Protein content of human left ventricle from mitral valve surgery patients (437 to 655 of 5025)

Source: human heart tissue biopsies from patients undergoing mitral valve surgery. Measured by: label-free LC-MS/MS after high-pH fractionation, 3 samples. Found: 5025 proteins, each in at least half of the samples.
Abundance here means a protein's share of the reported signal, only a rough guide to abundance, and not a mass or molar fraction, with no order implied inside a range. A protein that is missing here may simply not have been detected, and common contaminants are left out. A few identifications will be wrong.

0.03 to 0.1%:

| gene | description |
| --- | --- |
| HIBCH | 3-hydroxyisobutyryl-CoA hydrolase, mitochondrial |
| LGALS3 | Galectin-3 |
| PPP1CB | Serine/threonine-protein phosphatase PP1-beta catalytic subunit |

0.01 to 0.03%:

| gene name | protein name |
| --- | --- |
| A1BG | Alpha-1B-glycoprotein |
| AAMDC | Mth938 domain-containing protein |
| ABAT | 4-aminobutyrate aminotransferase, mitochondrial |
| ACAA1 | 3-ketoacyl-CoA thiolase, peroxisomal |
| ACAD8 | Isobutyryl-CoA dehydrogenase, mitochondrial |
| ACAD9 | Complex I assembly factor ACAD9, mitochondrial |
| ACSF2 | Medium-chain acyl-CoA ligase ACSF2, mitochondrial |
| ADSS1 | Adenylosuccinate synthetase isozyme 1 |
| AHCY | Adenosylhomocysteinase |
| AKR1A1 | Aldo-keto reductase family 1 member A1 |
| AKR1C1 | Aldo-keto reductase family 1 member C1 |
| AKR7A2 | Aflatoxin B1 aldehyde reductase member 2 |
| ALDH1B1 | Aldehyde dehydrogenase X, mitochondrial |
| ANK3 | Ankyrin-3 |
| ANKRD2 | Ankyrin repeat domain-containing protein 2 |
| ANXA3 | Annexin A3 |
| ANXA7 | Annexin A7 |
| APOB | Apolipoprotein B-100 |
| APOH | Beta-2-glycoprotein 1 |
| APOO | MICOS complex subunit MIC26 |
| ARHGAP1 | Rho GTPase-activating protein 1 |
| ARHGDIA | Rho GDP-dissociation inhibitor 1 |
| ATAD1 | Outer mitochondrial transmembrane helix translocase |
| ATIC | Bifunctional purine biosynthesis protein ATIC |
| ATP1A2 | Sodium/potassium-transporting ATPase subunit alpha-2 |
| ATP1B1 | Sodium/potassium-transporting ATPase subunit beta-1 |
| ATP5MJ | ATP synthase F(0) complex subunit j, mitochondrial |
| AUH | Methylglutaconyl-CoA hydratase, mitochondrial |
| BCKDHA | 2-oxoisovalerate dehydrogenase subunit alpha, mitochondrial |
| CA2 | Carbonic anhydrase 2 |
| CALR | Calreticulin |
| CAMK2B | Calcium/calmodulin-dependent protein kinase type II subunit beta |
| CAP1 | Adenylyl cyclase-associated protein 1 |
| CAP2 | Adenylyl cyclase-associated protein 2 |
| CAPNS1 | Calpain small subunit 1 |
| CAV1 | Caveolin-1 |
| CBR1 | Carbonyl reductase [NADPH] 1 |
| CCT2 | T-complex protein 1 subunit beta |
| CCT5 | T-complex protein 1 subunit epsilon |
| CCT6A | T-complex protein 1 subunit zeta |
| CCT7 | T-complex protein 1 subunit eta |
| CD36 | Platelet glycoprotein 4 |
| CES1 | Liver carboxylesterase 1 |
| CFB | Complement factor B |
| CMBL | Carboxymethylenebutenolidase homolog |
| CMYA5 | Cardiomyopathy-associated protein 5 |
| CNDP2 | Cytosolic non-specific dipeptidase |
| COQ5 | 2-methoxy-6-polyprenyl-1,4-benzoquinol methylase, mitochondrial |
| COQ7 | NADPH-dependent 3-demethoxyubiquinone 3-hydroxylase, mitochondrial |
| COX17 | Cytochrome c oxidase copper chaperone |
| COX6A2 | Cytochrome c oxidase subunit 6A2, mitochondrial |
| COX7A1 | Cytochrome c oxidase subunit 7A1, mitochondrial |
| CPNE3 | Copine-3 |
| CSRP1 | Cysteine and glycine-rich protein 1 |
| CTNNA3 | Catenin alpha-3 |
| CTNNB1 | Catenin beta-1 |
| CTTN | Src substrate cortactin |
| DAG1 | dystroglycan 1 (dystrophin-associated glycoprotein 1) |
| DCTN2 | Dynactin subunit 2 |
| DDB1 | DNA damage-binding protein 1 |
| DDX1 | ATP-dependent RNA helicase DDX1 |
| DUSP3 | Dual specificity protein phosphatase 3 |
| EEF1A1 | Elongation factor 1-alpha 1 |
| EEF1D | eukaryotic translation elongation factor 1 delta (guanine nucleotide exchange protein) |
| EEF1G | Elongation factor 1-gamma |
| EIF4A2 | Eukaryotic initiation factor 4A-II |
| ENSP00000381992 | septin 7 |
| EPRS1 | Bifunctional glutamate/proline--tRNA ligase |
| FABP4 | Fatty acid-binding protein, adipocyte |
| FAM162A | Protein FAM162A |
| FECH | ferrochelatase |
| FERMT2 | Fermitin family homolog 2 |
| FIS1 | Mitochondrial fission 1 protein |
| FTH1 | Ferritin heavy chain |
| FUNDC2 | FUN14 domain-containing protein 2 |
| GANAB | Neutral alpha-glucosidase AB |
| GCDH | Glutaryl-CoA dehydrogenase, mitochondrial |
| GDI1 | Rab GDP dissociation inhibitor alpha |
| GLRX | Glutaredoxin-1 |
| GNB1 | Guanine nucleotide-binding protein G(I)/G(S)/G(T) subunit beta-1 |
| GRPEL1 | GrpE protein homolog 1, mitochondrial |
| GSR | Glutathione reductase, mitochondrial |
| GYG1 | Glycogenin-1 |
| H1-4 | Histone H1.4 |
| HEBP2 | Heme-binding protein 2 |
| HNRNPA1/HNRNPA1L2 | Heterogeneous nuclear ribonucleoprotein A1 |
| HNRNPA3 | Heterogeneous nuclear ribonucleoprotein A3 |
| HNRNPC | Heterogeneous nuclear ribonucleoproteins C1/C2 |
| HNRNPD | Heterogeneous nuclear ribonucleoprotein D0 |
| HNRNPU | heterogeneous nuclear ribonucleoprotein U (scaffold attachment factor A) |
| HSD17B4 | hydroxysteroid (17-beta) dehydrogenase 4 |
| HSPA6 | Heat shock 70 kDa protein 6 |
| HSPB2 | Heat shock protein beta-2 |
| IDH1 | Isocitrate dehydrogenase [NADP] cytoplasmic |
| ILK | Scaffold protein ILK |
| IQGAP1 | Ras GTPase-activating-like protein IQGAP1 |
| ISOC1 | Isochorismatase domain-containing protein 1 |
| ISOC2 | Isochorismatase domain-containing protein 2 |
| ITGA7 | Integrin alpha-7 |
| ITGB1 | Integrin beta-1 |
| KIF5B | Kinesin-1 heavy chain |
| KNG1 | kininogen 1 |
| KPNB1 | Importin subunit beta-1 |
| KTN1 | Kinectin |
| L2HGDH | L-2-hydroxyglutarate dehydrogenase, mitochondrial |
| LACTB | Serine beta-lactamase-like protein LACTB, mitochondrial |
| LAMB1 | Laminin subunit beta-1 |
| LAMB2 | Laminin subunit beta-2 |
| LGALS3BP | Galectin-3-binding protein |
| LIMS1 | LIM and senescent cell antigen-like domains 1 |
| LMNB2 | Lamin-B2 |
| LPP | LIM domain containing preferred translocation partner in lipoma |
| LRRC47 | Leucine-rich repeat-containing protein 47 |
| LTA4H | Leukotriene A-4 hydrolase |
| LYPLAL1 | Lysophospholipase-like protein 1 |
| MACROD1 | ADP-ribose glycohydrolase MACROD1 |
| ME2 | NAD-dependent malic enzyme, mitochondrial |
| MFN2 | Mitofusin-2 |
| MLIP | Muscular LMNA-interacting protein |
| MMUT | Methylmalonyl-CoA mutase, mitochondrial |
| MPI | Mannose-6-phosphate isomerase |
| MT-ATP8 | ATP synthase F(0) complex subunit 8 |
| MTX2 | Metaxin-2 |
| MYH10 | Myosin-10 |
| MYH13 | Myosin-13 |
| MYL7 | Myosin regulatory light chain 2, atrial isoform |
| MYLK3 | Myosin light chain kinase 3 |
| MYOZ2 | Myozenin-2 |
| NACA | Nascent polypeptide-associated complex subunit alpha, muscle-specific form |
| NAMPT | Nicotinamide phosphoribosyltransferase |
| NAXE | NAD(P)H-hydrate epimerase |
| NCL | Nucleolin |
| NDUFB3 | NADH dehydrogenase [ubiquinone] 1 beta subcomplex subunit 3 |
| NDUFB6 | NADH dehydrogenase [ubiquinone] 1 beta subcomplex subunit 6 |
| NDUFB7 | NADH dehydrogenase [ubiquinone] 1 beta subcomplex subunit 7 |
| NDUFC2/NDUFC2-KCTD14 | NADH dehydrogenase [ubiquinone] 1 subunit C2 |
| NDUFS4 | NADH dehydrogenase [ubiquinone] iron-sulfur protein 4, mitochondrial |
| NDUFS7 | NADH dehydrogenase [ubiquinone] iron-sulfur protein 7, mitochondrial |
| NES | Nestin |
| NFS1 | Cysteine desulfurase |
| NIT2 | Omega-amidase NIT2 |
| NPM1 | Nucleophosmin |
| NQO2 | Ribosyldihydronicotinamide dehydrogenase [quinone] |
| OCIAD1 | OCIA domain-containing protein 1 |
| OLA1 | Obg-like ATPase 1 |
| PABPC4 | Polyadenylate-binding protein 4 |
| PCBP1 | Poly(rC)-binding protein 1 |
| PDIA6 | Protein disulfide-isomerase A6 |
| PLG | Plasminogen |
| PNPT1 | Polyribonucleotide nucleotidyltransferase 1, mitochondrial |
| PPP1R12B | Protein phosphatase 1 regulatory subunit 12B |
| PRELP | Prolargin |
| PSMA2 | Proteasome subunit alpha type-2 |
| PSMA3 | Proteasome subunit alpha type-3 |
| PSMA4 | Proteasome subunit alpha type-4 |
| PSMA5 | Proteasome subunit alpha type-5 |
| PSMA6 | Proteasome subunit alpha type-6 |
| PSMA7 | Proteasome subunit alpha type-7 |
| PSMC2 | 26S proteasome regulatory subunit 7 |
| PSMC4 | 26S proteasome regulatory subunit 6B |
| PSMC5 | 26S proteasome regulatory subunit 8 |
| PSMC6 | 26S proteasome regulatory subunit 10B |
| PSMD11 | 26S proteasome non-ATPase regulatory subunit 11 |
| PSMD2 | 26S proteasome non-ATPase regulatory subunit 2 |
| PSME1 | Proteasome activator complex subunit 1 |
| PSME2 | Proteasome activator complex subunit 2 |
| PTGR2 | Prostaglandin reductase 2 |
| RAB1A | Ras-related protein Rab-1A |
| RAN | GTP-binding nuclear protein Ran |
| RAP1A | Ras-related protein Rap-1A |
| RDH13 | Retinol dehydrogenase 13 |
| RPL4 | Large ribosomal subunit protein uL4 |
| RPL5 | Large ribosomal subunit protein uL18 |
| RPL6 | Large ribosomal subunit protein eL6 |
| RPL7 | Large ribosomal subunit protein uL30 |
| RPLP2 | Large ribosomal subunit protein P2 |
| RPN1 | Dolichyl-diphosphooligosaccharide--protein glycosyltransferase subunit 1 |
| RPSA | Small ribosomal subunit protein uS2 |
| RTCB | RNA-splicing ligase RtcB homolog |
| S100A10 | Protein S100-A10 |
| S100A8 | Protein S100-A8 |
| SCCPDH | Saccharopine dehydrogenase-like oxidoreductase |
| SELENBP1 | Methanethiol oxidase |
| SEPTIN2 | Septin-2 |
| SERPINA3 | Alpha-1-antichymotrypsin |
| SGCB | Beta-sarcoglycan |
| SGCD | Delta-sarcoglycan |
| SIRT5 | NAD-dependent protein deacylase sirtuin-5, mitochondrial |
| SLC25A20 | Mitochondrial carnitine/acylcarnitine carrier protein |
| SLC25A5 | ADP/ATP translocase 2 |
| SMPX | Small muscular protein |
| SNTA1 | Alpha-1-syntrophin |
| SOD2 | Superoxide dismutase [Mn], mitochondrial |
| SPR | Sepiapterin reductase |
| SUOX | Sulfite oxidase, mitochondrial |
| TACO1 | Translational activator of cytochrome c oxidase 1 |
| TALDO1 | Transaldolase |
| TGFBI | Transforming growth factor-beta-induced protein ig-h3 |
| TKT | Transketolase |
| TLN2 | Talin-2 |
| TOMM70 | Mitochondrial import receptor subunit TOM70 |
| TPP1 | Tripeptidyl-peptidase 1 |
| TPT1 | tumor protein, translationally-controlled 1 |
| TRAP1 | Heat shock protein 75 kDa, mitochondrial |
| TRAPPC9 | trafficking protein particle complex 9 |
| TUBA4A | Tubulin alpha-4A chain |
| TUBA8 | Tubulin alpha-8 chain |
| TXN | Thioredoxin |
| TXNRD2 | Thioredoxin reductase 2, mitochondrial |
| UBE2N | Ubiquitin-conjugating enzyme E2 N |
| VAPA | Vesicle-associated membrane protein-associated protein A |
| VCAN | Versican core protein |
| XRCC5 | X-ray repair cross-complementing protein 5 |
| XRCC6 | X-ray repair cross-complementing protein 6 |
| YWHAB | 14-3-3 protein beta/alpha |
| YWHAQ | 14-3-3 protein theta |